## Proteasome subunit alpha type (B4DEV8), Homo sapiens

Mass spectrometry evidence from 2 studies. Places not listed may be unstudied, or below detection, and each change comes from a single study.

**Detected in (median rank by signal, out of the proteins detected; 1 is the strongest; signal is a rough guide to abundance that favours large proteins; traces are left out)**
  Caki-1 cells	#490 of 2200 (1 study)
  ACH-3P cells	#740 of 2600 (1 study)
  786-O cells	#640 of 1600 (1 study)